Chlamydomonas reinhardtii CHLRE_02g083950v5 – 30S ribosomal protein 3, chloroplastic

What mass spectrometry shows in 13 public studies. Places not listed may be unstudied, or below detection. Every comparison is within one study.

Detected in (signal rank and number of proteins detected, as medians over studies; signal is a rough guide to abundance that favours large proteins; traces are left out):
• cultured cells [rank 250 of 2700 (10 studies, middle half 230 to 350)]

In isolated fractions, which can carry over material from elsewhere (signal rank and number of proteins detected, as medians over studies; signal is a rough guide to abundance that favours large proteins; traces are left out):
• cultured cells, thylakoids [rank 200 of 2200 (1 study)]
• cultured cells, membranes [rank 350 of 1800 (1 study)]

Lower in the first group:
• very low CO2 (24 h) vs high CO2, in wild type — Chlamydomonas reinhardtii CC-4349 cells grown photoautotrophically — 1.6x (n=6)

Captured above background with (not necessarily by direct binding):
• uL5c-HA pull-down vs untagged control, both after 15 min at 40 °C — anti-HA pull-downs of plastid ribosomes (uL5c-HA) from Chlamydomonas reinhardtii CC-1690 cells vs anti-HA pull-downs from Chlamydomonas reinhardtii CC-1690 cells without HA-tagged protein — 3.8x (n=3)